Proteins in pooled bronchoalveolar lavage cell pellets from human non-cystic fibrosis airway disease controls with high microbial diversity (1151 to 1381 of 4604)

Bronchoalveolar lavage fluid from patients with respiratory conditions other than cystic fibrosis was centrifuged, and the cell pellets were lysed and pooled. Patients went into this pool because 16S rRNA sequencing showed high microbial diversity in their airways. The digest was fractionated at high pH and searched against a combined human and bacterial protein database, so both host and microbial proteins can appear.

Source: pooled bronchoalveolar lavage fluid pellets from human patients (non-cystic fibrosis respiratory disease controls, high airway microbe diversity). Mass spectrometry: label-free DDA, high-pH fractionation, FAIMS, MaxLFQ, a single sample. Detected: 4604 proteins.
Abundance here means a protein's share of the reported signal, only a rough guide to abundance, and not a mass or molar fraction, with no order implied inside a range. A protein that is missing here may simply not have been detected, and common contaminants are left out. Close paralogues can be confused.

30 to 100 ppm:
ABCF1, ATP-binding cassette sub-family F member 1
ABI1, Abl interactor 1
AGK, Acylglycerol kinase, mitochondrial
ALDH16A1, Aldehyde dehydrogenase family 16 member A1
AP1G1, AP-1 complex subunit gamma-1
AP3B1, AP-3 complex subunit beta-1
AP3M1, AP-3 complex subunit mu-1
ARAP1, Arf-GAP with Rho-GAP domain, ANK repeat and PH domain-containing protein 1
ARCN1, Coatomer subunit delta
ARHGAP1, Rho GTPase-activating protein 1
ARHGEF2, Rho guanine nucleotide exchange factor 2
ATG3, Ubiquitin-like-conjugating enzyme ATG3
ATP13A1, Endoplasmic reticulum transmembrane helix translocase
ATP5MF, ATP synthase F(0) complex subunit f, mitochondrial
AUP1, Lipid droplet-regulating VLDL assembly factor AUP1
BID, BH3-interacting domain death agonist
C1R, Complement C1r subcomponent
C21orf58, Uncharacterized protein C21orf58
CASP3, Caspase-3
CCDC22, Coiled-coil domain-containing protein 22
CCDC39, Coiled-coil domain-containing protein 39
CCDC74A, Coiled-coil domain-containing protein 74A
CDA, Cytidine deaminase
CDK5RAP3, CDK5 regulatory subunit-associated protein 3
CETN2, Centrin-2
CHMP6, Charged multivesicular body protein 6
CIB1, Calcium and integrin-binding protein 1
CKAP4, Cytoskeleton-associated protein 4
CLPP, ATP-dependent Clp protease proteolytic subunit, mitochondrial
CLUAP1, Clusterin-associated protein 1
CNP, 2',3'-cyclic-nucleotide 3'-phosphodiesterase
COPB1, Coatomer subunit beta
COPB2, Coatomer subunit beta'
COPG1, Coatomer subunit gamma-1
CPN2, Carboxypeptidase N subunit 2
CUTA, Protein CutA
CYB5R1, NADH-cytochrome b5 reductase 1
CYFIP2, Cytoplasmic FMR1-interacting protein 2
DDAH1, N(G),N(G)-dimethylarginine dimethylaminohydrolase 1
DDX5, Probable ATP-dependent RNA helicase DDX5
DIAPH1, Protein diaphanous homolog 1
DNAJB13, DnaJ homolog subfamily B member 13
DNAJC3, DnaJ homolog subfamily C member 3
DNM1L, Dynamin-1-like protein
DNPEP, Aspartyl aminopeptidase
DOCK11, Dedicator of cytokinesis protein 11
DPM1, Dolichol-phosphate mannosyltransferase subunit 1
DSP, Desmoplakin
DTYMK, Thymidylate kinase
DUSP23, Dual specificity protein phosphatase 23
DYNC1LI1, Cytoplasmic dynein 1 light intermediate chain 1
ECI1, Enoyl-CoA delta isomerase 1, mitochondrial
ECT2L, Epithelial cell-transforming sequence 2 oncogene-like
EDIL3, EGF-like repeat and discoidin I-like domain-containing protein 3
EFTUD2, 116 kDa U5 small nuclear ribonucleoprotein component
EIF1AY, Eukaryotic translation initiation factor 1A, Y-chromosomal
EIF5, Eukaryotic translation initiation factor 5
EMC2, ER membrane protein complex subunit 2
ENPP4, Bis(5'-adenosyl)-triphosphatase ENPP4
ERICH3, Glutamate-rich protein 3
EVI2B, Protein EVI2B
EWSR1, RNA-binding protein EWS
EXOC2, Exocyst complex component 2
FASN, Fatty acid synthase
FBP1, Fructose-1,6-bisphosphatase 1
FHL1, Four and a half LIM domains protein 1
FKBP4, Peptidyl-prolyl cis-trans isomerase FKBP4
FLNB, Filamin-B
FUBP3, Far upstream element-binding protein 3
GART, Trifunctional purine biosynthetic protein adenosine-3
GBF1, Golgi-specific brefeldin A-resistance guanine nucleotide exchange factor 1
GC, Vitamin D-binding protein
GCDH, Glutaryl-CoA dehydrogenase, mitochondrial
GFUS, GDP-L-fucose synthase
GMFB, Glia maturation factor beta
GNAI3, Guanine nucleotide-binding protein G(i) subunit alpha-3
GOLGA7, Golgin subfamily A member 7
GPA33, Cell surface A33 antigen
GRPEL1, GrpE protein homolog 1, mitochondrial
GSTT1, Glutathione S-transferase theta-1
GUSB, Beta-glucuronidase
HBG2, Hemoglobin subunit gamma-2
HDHD3, Haloacid dehalogenase-like hydrolase domain-containing protein 3
HDLBP, Vigilin
HEXA, Beta-hexosaminidase subunit alpha
HIBADH, 3-hydroxyisobutyrate dehydrogenase, mitochondrial
HLA-B, HLA class I histocompatibility antigen, B alpha chain
HNRNPA0, Heterogeneous nuclear ribonucleoprotein A0
HNRNPC, Heterogeneous nuclear ribonucleoproteins C1/C2
HNRNPD, Heterogeneous nuclear ribonucleoprotein D0
HNRNPH3, Heterogeneous nuclear ribonucleoprotein H3
HNRNPL, Heterogeneous nuclear ribonucleoprotein L
HPRT1, Hypoxanthine-guanine phosphoribosyltransferase
HSPBP1, Hsp70-binding protein 1
IARS1, Isoleucine--tRNA ligase, cytoplasmic
IDH3A, Isocitrate dehydrogenase [NAD] subunit alpha, mitochondrial
IFIT1, Antiviral innate immune response effector IFIT1
IFT46, Intraflagellar transport protein 46 homolog
IFT88, Intraflagellar transport protein 88 homolog
IGHV3-7, Immunoglobulin heavy variable 3-7
IGHV4-4, Immunoglobulin heavy variable 4-4
IGLL1, Immunoglobulin lambda-like polypeptide 1
IKBKG, NF-kappa-B essential modulator
IMPDH1, Inosine-5'-monophosphate dehydrogenase 1
IQCD, Dynein regulatory complex protein 10
LAMTOR1, Ragulator complex protein LAMTOR1
LARS1, Leucine--tRNA ligase, cytoplasmic
LONP1, Lon protease homolog, mitochondrial
LPL, Lipoprotein lipase
LRCH4, Leucine-rich repeat and calponin homology domain-containing protein 4
LSM4, U6 snRNA-associated Sm-like protein LSm4
LYPLA1, Acyl-protein thioesterase 1
LYPLAL1, Lysophospholipase-like protein 1
MAP2K3, Dual specificity mitogen-activated protein kinase kinase 3
MAPK14, Mitogen-activated protein kinase 14
MAT2B, Methionine adenosyltransferase 2 subunit beta
MATR3, Matrin-3
MCTS1, Malignant T-cell-amplified sequence 1
MGAT1, Alpha-1,3-mannosyl-glycoprotein 2-beta-N-acetylglucosaminyltransferase
MMAA, Methylmalonic aciduria type A protein, mitochondrial
MMAB, Corrinoid adenosyltransferase MMAB
MME, Neprilysin
MRPL43, Large ribosomal subunit protein mL43
MYADM, Myeloid-associated differentiation marker
MYCBP, c-Myc-binding protein
MYD88, Myeloid differentiation primary response protein MyD88
MYO18A, Unconventional myosin-XVIIIa
MYO1B, Unconventional myosin-Ib
MYO1C, Unconventional myosin-Ic
MYO6, Unconventional myosin-6
MYO9B, Unconventional myosin-IXb
NCLN, BOS complex subunit NCLN
NDUFA10, NADH dehydrogenase [ubiquinone] 1 alpha subcomplex subunit 10, mitochondrial
NDUFS3, NADH dehydrogenase [ubiquinone] iron-sulfur protein 3, mitochondrial
NDUFS5, NADH dehydrogenase [ubiquinone] iron-sulfur protein 5
NDUFV1, NADH dehydrogenase [ubiquinone] flavoprotein 1, mitochondrial
NEK9, Serine/threonine-protein kinase Nek9
NIPSNAP3A, Protein NipSnap homolog 3A
NME5, Nucleoside diphosphate kinase homolog 5
NME7, Nucleoside diphosphate kinase homolog 7
NME9, Thioredoxin domain-containing protein 6
NUDT5, ADP-sugar pyrophosphatase
NUMA1, Nuclear mitotic apparatus protein 1
NUP88, Nuclear pore complex protein Nup88
OAS3, 2'-5'-oligoadenylate synthase 3
OLFM4, Olfactomedin-4
OPA1, Dynamin-like GTPase OPA1, mitochondrial
PACSIN2, Protein kinase C and casein kinase substrate in neurons protein 2
PAFAH1B2, Platelet-activating factor acetylhydrolase IB subunit alpha2
PAPSS1, Bifunctional 3'-phosphoadenosine 5'-phosphosulfate synthase 1
PCNA, Proliferating cell nuclear antigen
PCYT1A, Choline-phosphate cytidylyltransferase A
PCYT2, Ethanolamine-phosphate cytidylyltransferase
PGM2, Phosphopentomutase
PGM3, Phosphoacetylglucosamine mutase
PGRMC2, Membrane-associated progesterone receptor component 2
PHLDA3, Pleckstrin homology-like domain family A member 3
PIGT, GPI-anchor transamidase component PIGT
PIP4K2A, Phosphatidylinositol 5-phosphate 4-kinase type-2 alpha
PITPNB, Phosphatidylinositol transfer protein beta isoform
PLBD1, Phospholipase B-like 1
PPP1CB, Serine/threonine-protein phosphatase PP1-beta catalytic subunit
PSMA4, Proteasome subunit alpha type-4
PSMB10, Proteasome subunit beta type-10
PSMB9, Proteasome subunit beta type-9
PSMC1, 26S proteasome regulatory subunit 4
PSMC6, 26S proteasome regulatory subunit 10B
PTPA, Serine/threonine-protein phosphatase 2A activator
PTPRS, Receptor-type tyrosine-protein phosphatase S
RAB35, Ras-related protein Rab-35
RALYL, RNA-binding Raly-like protein
RARS1, Arginine--tRNA ligase, cytoplasmic
RASSF5, Ras association domain-containing protein 5
RGS19, Regulator of G-protein signaling 19
RNH1, Ribonuclease inhibitor
RPL10A, Large ribosomal subunit protein uL1
RPL27, Large ribosomal subunit protein eL27
RPL9, Large ribosomal subunit protein uL6
RPLP2, Large ribosomal subunit protein P2
RPS11, Small ribosomal subunit protein uS17
RPS24, Small ribosomal subunit protein eS24
RPS25, Small ribosomal subunit protein eS25
RPS27, Small ribosomal subunit protein eS27
RPS6KA1, Ribosomal protein S6 kinase alpha-1
S100A10, Protein S100-A10
SAA1, Serum amyloid A-1 protein
SAR1A, Small COPII coat GTPase SAR1A
SAXO2, Stabilizer of axonemal microtubules 2
SDF2L1, Stromal cell-derived factor 2-like protein 1
SEPTIN11, Septin-11
SEPTIN6, Septin-6
SH3GLB2, Endophilin-B2
SHMT2, Serine hydroxymethyltransferase, mitochondrial
SLC25A12, Electrogenic aspartate/glutamate antiporter SLC25A12, mitochondrial
SLC35A4, SLC35A4 upstream open reading frame protein
SND1, Staphylococcal nuclease domain-containing protein 1
SNF8, Vacuolar-sorting protein SNF8
SNX12, Sorting nexin-12
SPTA1, Spectrin alpha chain, erythrocytic 1
SPTAN1, Spectrin alpha chain, non-erythrocytic 1
STAT5A, Signal transducer and activator of transcription 5A
STING1, Stimulator of interferon genes protein
STK10, Serine/threonine-protein kinase 10
STK24, Serine/threonine-protein kinase 24
STRAP, Serine-threonine kinase receptor-associated protein
STXBP3, Syntaxin-binding protein 3
SUCLG1, Succinate--CoA ligase [ADP/GDP-forming] subunit alpha, mitochondrial
SUGT1, Protein SGT1 homolog
SULT1A3, Sulfotransferase 1A3
SWAP70, Switch-associated protein 70
TAP1, Antigen peptide transporter 1
TBC1D15, TBC1 domain family member 15
TMED4, Transmembrane emp24 domain-containing protein 4
TMED7, Transmembrane emp24 domain-containing protein 7
TMPO, Lamina-associated polypeptide 2, isoforms beta/gamma
TMX1, Thioredoxin-related transmembrane protein 1
TNFAIP2, Tumor necrosis factor alpha-induced protein 2
TNPO2, Transportin-2
TOMM40, Mitochondrial import receptor subunit TOM40 homolog
TP53RK, EKC/KEOPS complex subunit TP53RK
TRAPPC4, Trafficking protein particle complex subunit 4
TUBA3C, Tubulin alpha-3C chain
TXNDC5, Thioredoxin domain-containing protein 5
U2AF1, Splicing factor U2AF 35 kDa subunit
UBE2K, Ubiquitin-conjugating enzyme E2 K
VAMP7, Vesicle-associated membrane protein 7
VAV1, Proto-oncogene vav
VNN2, Pantetheine hydrolase VNN2
VPS4A, Vacuolar protein sorting-associated protein 4A
YARS1, Tyrosine--tRNA ligase, cytoplasmic
ZMPSTE24, CAAX prenyl protease 1 homolog